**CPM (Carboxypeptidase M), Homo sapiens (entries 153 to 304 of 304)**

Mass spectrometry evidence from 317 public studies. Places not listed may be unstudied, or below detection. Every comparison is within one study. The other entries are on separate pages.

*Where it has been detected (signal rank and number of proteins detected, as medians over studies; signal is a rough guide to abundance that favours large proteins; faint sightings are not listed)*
  PC-3 cells: rank 5600 of 8300 (2 studies, 5200 to 6000)
  LS180 cells: rank 6900 of 11000 (1 study)
  MDA-MB-468 cells: rank 7000 of 11000 (1 study)
  HCT116 cells: rank 7000 of 11000 (1 study)
  MDA-MB-231 cells: rank 6500 of 9400 (1 study)
  HEK293 cells: rank 7100 of 11000 (1 study)

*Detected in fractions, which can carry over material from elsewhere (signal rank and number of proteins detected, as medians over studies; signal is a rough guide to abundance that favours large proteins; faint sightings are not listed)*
  THP-1 cells, cell surface: rank 28 of 540 (1 study)
  pancreatic stellate cells, cell surface: rank 100 of 1800 (1 study)
  amniotic fluid, extracellular vesicles: rank 150 of 3400 (3 studies, 120 to 230)
  adipocytes, extracellular vesicles: rank 79 of 920 (1 study)
  seminal plasma, extracellular vesicles: rank 130 of 2200 (1 study)
  NALM-6 cells, SMA-resistant membranes: rank 88 of 580 (1 study)
  metastatic melanoma tissue, extracellular vesicles: rank 290 of 6000 (1 study)
  CD14+ monocytes, cell surface: rank 87 of 500 (1 study)
  B cells, cell surface (Homo sapiens with Human gammaherpesvirus 4): rank 82 of 410 (1 study)
  monocytes, cell surface: rank 98 of 500 (1 study)
  PANC-1 cells, cell surface: rank 190 of 1400 (1 study)
  RS4;11 cells, cell surface: rank 290 of 2600 (1 study)
  K562 cells, SMA-resistant membranes: rank 200 of 710 (1 study)
  white matter, extracellular vesicles: rank 450 of 3500 (1 study)
  HF-TERT fibroblasts, cell surface (Homo sapiens with human cytomegalovirus): rank 330 of 1700 (1 study)
  lung, extracellular vesicles: rank 350 of 1800 (1 study)
  amniotic fluid, depleted of abundant proteins (Homo sapiens with Human cytomegalovirus): rank 260 of 960 (1 study)
  nasal epithelial cells, mucus: rank 540 of 4000 (1 study)
  urine, extracellular vesicles: rank 390 of 1700 (6 studies, 240 to 440)
  MOLM-14 cells, extracellular vesicles: rank 510 of 2800 (1 study)
  glioblastoma cells, mitochondria-associated membranes: rank 860 of 7500 (1 study)
  OVCAR-8 cells, cell surface: rank 370 of 1300 (1 study)
  TOM-1 cells, cell surface: rank 510 of 2300 (1 study)
  H1299 cells, nuclear inclusions: rank 640 of 3300 (1 study)
  bronchial epithelial cells, mucus: rank 780 of 4000 (1 study)
  angular gyrus, sarkosyl-insoluble fraction: rank 790 of 4000 (1 study)
  brain white matter, myelin: rank 970 of 4600 (1 study)
  A549 cells, early endosomes (Homo sapiens with Influenza A virus): rank 1400 of 7400 (1 study)
  virions (Zaire ebolavirus with Homo sapiens): rank 940 of 3300 (1 study)
  A549 cells, late endosomes (Homo sapiens with Influenza A virus): rank 1400 of 7200 (1 study)
  foreskin fibroblasts, nucleus: rank 1100 of 4500 (1 study)
  retina, RIPA buffer extract: rank 1200 of 4600 (1 study)
  Huh7 cells, nucleus: rank 1300 of 4200 (1 study)

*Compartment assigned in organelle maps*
  plasma membrane: MRC-5 cells, U2OS cells, liver, SGBS adipocytes, SGBS preadipocytes, A549 cells

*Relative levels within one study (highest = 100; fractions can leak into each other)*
  liver cancer cell lines 100, biliary tract cancer cell lines 90, thyroid cancer cells 67, central nervous system cancer cell lines 51, down to autonomic ganglia cancer cell lines 10
  BT-549 cells 100, SK-BR-3 cells 87, HCC1569 cells 33, HCC1937 cells 28, down to HCC1954 cells 19
  HCC1143 cells 100, HCC38 cells 83, HCC1419 cells 79, MDA-MB-157 cells 45, down to T47D cells 17
  BT-549 cells 100, HCC1937 cells 30, MDA-MB-231 cells 30, MDA-MB-468 cells 30, down to MDA-MB-453 cells 19
  Kupffer cells 100, hepatic stellate cells 4
  RS4;11 cells cell surface 100, TOM-1 cells cell surface 68, REH cells cell surface 6, BEL-1 cells cell surface 5, down to KOPN-8 cells cell surface 3
  THP-1 cells 100, OCI-AML3 cells 85, OCI-AML2 cells 72, SKM-1 cells 65, down to OCI-AML5 cells 27
  Kasumi-2 cells 100, Kasumi-10 cells 78, COG-LL-319h cells 58, MHH-CALL-3 cells 52, down to COG-LL-394h cells 5
  TT cells 100, COR-L24 cells 98, KYSE-270 cells 11
  iPSC-derived endothelial cells 100, induced pluripotent stem cells 2
  adipocytes 100, white adipose tissue 60, stromal vascular fraction 45
  Huh7 cells 100, PLC/PRF/5 cells 23, HuH-1 cells 12, HLE cells 5, down to HepG2 cells 1
  LPS141 cells 100, NCI-H1975 cells 47, SK-MEL-2 cells 31
  Huh7 cells 100, PLC/PRF/5 cells 23, HuH-1 cells 12, HLE cells 5, down to PH5CH-LTm cells 1
  NCI-H1437 cells culture medium 100, NCI-H1975 cells culture medium 45, NCI-H23 cells culture medium 10
  fractions of MDA-MB-231 cells: motile vesicles 100, small extracellular vesicles 91, large extracellular vesicles 40, blebbisomes 29

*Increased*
  human ASC/TERT1 adipose-derived mesenchymal stem cells carrying an empty vector | osteogenic induction for 14 days vs growth medium (day 0), mock control cells | 1.7-fold (n=3)
  primary human brain astrocytes cultured from healthy cortical tissue | SARS-CoV-2 infection vs mock | 1.6-fold (n=3)
  primary human brain astrocytes cultured from healthy cortical tissue | HIV-1 and SARS-CoV-2 co-infection vs mock | 1.3-fold (n=3)
  primary B cells isolated from human peripheral blood and cultured | EBV infection (2 days) vs uninfected | 4.6-fold (n=3)
  primary B cells isolated from human peripheral blood and cultured | EBV infection (4 days) vs uninfected | 10-fold (n=3)
  primary B cells isolated from human peripheral blood and cultured | EBV infection (7 days) vs uninfected | 10-fold (n=3)
  primary B cells isolated from human peripheral blood and cultured | EBV infection (14 days) vs uninfected | 6.3-fold (n=3)
  primary B cells isolated from human peripheral blood and cultured | EBV infection (28 days) vs uninfected | 3.1-fold (n=3)
  human bone marrow-derived mesenchymal stromal cells expanded in culture | adipogenic differentiation (14 days) vs undifferentiated | quantified only in Adipocytes (n=5)
  brain tissue from human donors | c9+FTLD-TDP vs healthy control | 1.7-fold (n=10)
  human Calu-3 lung adenocarcinoma cells | alpha variant SARS-CoV-2 (7 days) vs not infected | 1.6-fold (n=3)
  engineered cardiac microtissues from human embryonic stem cell-derived cardiomyocytes and fibroblasts | hESC-macrophage engraftment vs no macrophages, day 3 | quantified only in Macrophage day 3 (n=7)
  cell surface-enriched proteins from primary human CD14+ monocytes cultured overnight | IFNα2a vs untreated | 1.4-fold (n=5)
  primary chronic lymphocytic leukemia B cells from peripheral blood of patients, cultured ex vivo | 96 h after BCR stimulation vs before stimulation | quantified only in 96 h (n=6)
  adipocytes differentiated in culture from stromal vascular fraction cells of human subcutaneous adipose tissue | rosiglitazone vs solvent control | 7.4-fold (n=7)
  embryoid bodies differentiated from human H9 embryonic stem cells vs human H9 embryonic stem cells | embryoid body differentiation vs undifferentiated stem cells | 1.4-fold (n=3)
  embryoid bodies differentiated from human HS980 embryonic stem cells vs human HS980 embryonic stem cells | embryoid body differentiation vs undifferentiated stem cells | 1.4-fold (n=3)
  pan-cytokeratin-positive keratinocytes laser-microdissected from FFPE skin biopsies of people | toxic epidermal necrolysis vs healthy skin | 3.2-fold (n=5)
  frontal cortex tissue homogenates from human donors | cerebral amyloid angiopathy vs non-demented controls (Braak 0-3) | 2.3-fold (n=5)
  patient-derived GNS166 glioma stem cells cultured as adherent neural stem cell cultures | 5 µM FRB44 vs untreated | 6.4-fold (n=4)
  patient-derived GNS166 glioma stem cells cultured as adherent neural stem cell cultures | 5 µM FRB56 vs untreated | 6.5-fold (n=4)
  3D spheroids of primary human hepatocytes | serum-free substitute vs fetal bovine serum at seeding, 1 week culture | 2.7-fold (n=4)
  3D spheroids of primary human hepatocytes | serum-free substitute vs fetal bovine serum at seeding, 2 weeks culture | 2.5-fold (n=4)
  3D spheroids of primary human hepatocytes | serum-free substitute vs fetal bovine serum at seeding, 3 weeks culture | 2.6-fold (n=4)
  induced hepatocytes differentiated from human iPSCs in culture vs human induced pluripotent stem cells | induced hepatocytes vs iPSCs, both control | quantified only in iHep control (n=5)
  H9 human embryonic stem cells differentiating into induced neurons by NGN2 induction | day 1 vs day 0 of neuronal differentiation | 2.7-fold (n=2)
  H9 human embryonic stem cells differentiating into induced neurons by NGN2 induction | day 2 vs day 0 of neuronal differentiation | 1.9-fold (n=2)
  small extracellular vesicles from the supernatant of human iPSC-derived astrocytes | TNFα and IL-1β stimulation (7 days) vs unstimulated | quantified only in TNFα+IL-1β D7 (n=5)
  human iPSC-derived endothelial cells vs human induced pluripotent stem cells | iPSC-derived endothelial cells (day 21) vs undifferentiated iPSCs | 29-fold (n=3)
  human iPSC-derived macrophages (KOLF2 line) differentiated in culture | LPS (24 h) vs unstimulated | 3-fold (n=3)
  human Ff-I01 iPSCs differentiated into hepatocyte-like cells in 2D culture | day 13 of differentiation vs day 0 iPSCs | 2.5-fold (n=3)
  human Ff-I01 iPSCs differentiated into hepatocyte-like cells in 2D culture | day 21 of differentiation vs day 0 iPSCs | 5.3-fold (n=3)
  immortalized human KM155C25 skeletal muscle satellite cells | differentiation day 1 (24 h) vs proliferating myoblasts (day -1) | 1.6-fold (n=3)
  liver tissue from patients with hepatocellular carcinoma | hepatocellular carcinoma tumor vs adjacent non-tumor tissue | 3.2-fold (n=124)
  liver tissue of hepatocellular carcinoma patients | hepatocellular carcinoma tumor vs matched adjacent non-tumor tissue | 2.7-fold (n=8)
  membrane proteins from human lung adenocarcinoma cell lines | CL1-5 cell line vs CL1-0 cell line | quantified only in CL1-5 (n=3)
  monocyte-derived myeloid cells from healthy human blood donors vs monocytes from healthy human blood donors | M1 macrophages vs monocytes | 4.4-fold (n=3)
  monocyte-derived myeloid cells from healthy human blood donors vs monocytes from healthy human blood donors | M2 macrophages vs monocytes | 9.2-fold (n=3)
  human MCF7 breast cancer cells | tamoxifen-resistant (TAMR) vs parental, both serum-starved and unstimulated | quantified only in TAMR 0 min (n=3)
  human MCF7 breast cancer cells | tamoxifen-resistant (TAMR) cells with 4-hydroxytamoxifen vs parental cells in normal medium | quantified only in TAMR (n=3)
  human mesenchymal stem cells during induced adipogenic differentiation | day 2 vs day 0 of adipogenic induction, no inhibitor | 2.5-fold (n=3)
  human MOLM-14 acute myeloid leukemia cells | crenolanib plus HPI-1 combination vs DMSO control | 1.5-fold (n=3)
  human OCI-AML3 acute myeloid leukemia cells with doxycycline-induced sgRNA expression | ALAS1 sgRNA vs scrambled sgRNA, 6 days after doxycycline | 1.9-fold (n=4)
  human PANC-1 pancreatic cancer cells | RMC-7977 (168 h) vs DMSO | 1.6-fold (n=3)
  human RPE1 cells arrested in G1 with palbociclib | palbociclib 6 days vs 2 days | 1.8-fold (n=3)
  full-thickness skin biopsies from leg wounds of healthy older adults | 2 days after wounding vs 1 day after wounding | 1.7-fold (n=14)
  skin tape strips from adults with moderate-to-severe atopic dermatitis, abrocitinib arm | abrocitinib 4 weeks vs before treatment, lesional skin | 2.8-fold (n=11)
  human THP-1 monocytic cells | LPS (100 ng/ml, 24 h) vs untreated | 2.8-fold (n=3)
  PMA-differentiated human THP-1 macrophages | MVA infection (12 h) vs mock-infected (12 h) | 1.6-fold (n=2)
  PMA-differentiated human THP-1 macrophages | MVA infection with cytosine arabinoside (12 h) vs mock-infected (12 h) | 1.5-fold (n=2)
  human UM-Chor1 chordoma cells expressing Cas9 | TBXT-inhibiting DARPin D4 vs control DARPin E3_5, both with non-targeting sgRNA | 2.1-fold (n=3)
  human UM-Chor1 chordoma cells expressing Cas9 | TBXT-inhibiting DARPin D4 vs control DARPin E3_5, both with IGFBP3 knockout | 1.7-fold (n=3)

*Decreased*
  extracellular vesicles isolated from human amniotic fluid | term vs second trimester gestation | 2.3-fold (n=6)
  surgically resected breast tissue from patients with triple-negative breast cancer | triple-negative breast tumor vs matched adjacent non-tumor tissue | 6.1-fold (n=9)
  extracellular vesicles isolated from the interstitium of human colon tissue | colon tumour vs non-tumour mucosa | 2.6-fold (n=10)
  human neural stem cells differentiated in culture for 14 days vs human neural stem cells in culture | 14 days of differentiation (PBS) vs undifferentiated | quantified only in undifferentiated (n=3)
  human HCC827 lung adenocarcinoma cells | gefitinib-resistant HCC827/GR vs parental HCC827 | 1.6-fold (n=3)
  human Hep3B hepatoma cells with endogenous PNPLA3 (HiBiT-tagged) | PNPLA3-I148M vs wild-type PNPLA3 | 1.7-fold (n=8)
  human HFF-1 foreskin fibroblasts | HCMV infection (48 h) vs mock, in wild-type cells | 2.1-fold (n=4)
  human HFF-1 foreskin fibroblasts | HCMV infection (72 h) vs mock, in wild-type cells | 2.8-fold (n=4)
  NP-40-soluble fraction of human IMR90 lung fibroblasts | replicative senescent vs proliferative, both ATP-supplemented | quantified only in Proliferative ATP (n=4)
  proliferative early-passage human IMR90 lung fibroblasts | DMAG-17 (3 days) vs untreated | 4.4-fold (n=3)
  human IMR90 lung fibroblasts | replicative senescence vs proliferative, both treated with 8 uM Bortezomib for 4 h | 3.9-fold (n=4)
  H9 human embryonic stem cells differentiating into induced neurons by NGN2 induction | day 6 vs day 0 of neuronal differentiation | 1.3-fold (n=2)
  H9 human embryonic stem cells differentiating into induced neurons by NGN2 induction | day 8 vs day 0 of neuronal differentiation | 1.7-fold (n=2)
  H9 human embryonic stem cells differentiating into induced neurons by NGN2 induction | day 10 vs day 0 of neuronal differentiation | 1.8-fold (n=2)
  H9 human embryonic stem cells differentiating into induced neurons by NGN2 induction | day 12 vs day 0 of neuronal differentiation | 1.9-fold (n=2)
  human induced pluripotent stem cells 201B7 vs human dermal fibroblasts HDF1388 in culture | iPSC 201B7 vs parental dermal fibroblasts | quantified only in Fibroblasts (n=3)
  human JMSU1 bladder cancer cells | erdafitinib-resistant vs parental | 2.6-fold (n=3)
  early-stage non-small cell lung cancer tumours | squamous cell carcinoma vs adenocarcinoma | 1.7-fold (n=32)
  surface proteins of human monocyte-derived macrophages differentiated in culture from CD14+ blood monocytes | interferon gamma (M1 polarisation) vs M-CSF-only control | 2.1-fold (n=2)
  human OCI-Ly18 diffuse large B cell lymphoma cells | EZH2 inhibitor vs DMSO | 2.3-fold (n=4)
  human OCI-Ly18 diffuse large B cell lymphoma cells | DOT1L inhibitor plus EZH2 inhibitor vs DMSO | 2-fold (n=4)
  human RD embryonal rhabdomyosarcoma cells | STAU1 knockdown vs control | 2.9-fold (n=3)
  in vitro differentiated human SGBS adipocytes | 10 µM TBBPA vs DMSO (4 days) | 1.8-fold (n=4)
  in vitro differentiated human SGBS adipocytes | rosiglitazone vs DMSO (8 days) | 2.4-fold (n=3)
  in vitro differentiated human SGBS adipocytes | 10 µM TBBPA vs DMSO (8 days) | 1.6-fold (n=4)
  in vitro differentiated human SGBS adipocytes | 10 µM TBBPS vs DMSO (8 days) | 1.9-fold (n=4)
  in vitro differentiated human SGBS adipocytes | 10 µM TCBPA vs DMSO (8 days) | 2.7-fold (n=4)
  sonicate fluid from arthroplasty components removed at revision surgery from people | periprosthetic joint infection vs non-infectious arthroplasty failure | 2.3-fold (n=24)
  urine of adult people | CKD stage 3 vs healthy controls | 7-fold (n=6)
  urine of adult people | CKD stage 5 vs healthy controls | 23-fold (n=6)
  urine of adult people | CKD stage 5 vs CKD stage 1 | 16-fold (n=9)
  laser-microdissected formalin-fixed post-mortem human brain tissue | MS chronic inactive lesion vs control white matter | 7.9-fold (n=3)

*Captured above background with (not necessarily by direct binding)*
  streptavidin pull-downs of cell-surface proximity-labelled human MEL562 melanoma cells | TLR7 probe vs IgG control | 490-fold (n=3)
  streptavidin pull-downs of newly synthesized extracellular matrix proteins from human NCI-H358 lung carcinoma cell tumoroids | Ac4GalNAz-labelled pull-down vs vehicle (DMSO) pull-down | quantified only in tumoroid Ac4GalNAz (n=4)
  anti-mesothelin immunoprecipitates from human NOMO-1 acute myeloid leukemia cells | MSLN immunoprecipitation in wild-type vs MSLN knockout cells | 9.7-fold (n=5)

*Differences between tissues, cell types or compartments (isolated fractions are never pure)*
  Homo sapiens extracellular vesicles | adipocyte-fraction EVs vs stromal vascular fraction EVs | 6.6-fold higher (n=11)
  Homo sapiens | primary adipocytes vs stromal vascular fraction | 2.2-fold higher (n=7)
  extracellular vesicles isolated by density gradient from postmortem brain tissue of individuals with Alzheimer's disease | density fraction 4 (endo-lysosomal-enriched EVs) vs fraction 1 (plasma membrane-enriched EVs) | 2.8-fold lower (n=8)
  extracellular vesicles isolated by density gradient from postmortem brain tissue of individuals with Alzheimer's disease | density fraction 7 (mitochondria-enriched EVs) vs fraction 4 (endo-lysosomal-enriched EVs) | 1.8-fold lower (n=8)
  extracellular vesicles isolated by density gradient from postmortem brain tissue of individuals with Alzheimer's disease | density fraction 8 vs fraction 1 | 4-fold lower (n=5)
  archival FFPE triple-negative breast cancer tissue, laser-microdissected cellular neighborhoods | immune-enriched vs tumor-enriched cellular neighborhood | 3.3-fold lower (n=4)
  laser-capture microdissected formalin-fixed lung tissue from humans | fibroblastic foci vs IPF alveoli | 5.2-fold lower (n=12)
  Homo sapiens | visceral vs subcutaneous adipose tissue | 3.2-fold lower (n=32)
  laser-microdissected formalin-fixed post-mortem human brain tissue | white matter vs cortex in control brain | 12-fold higher (n=3)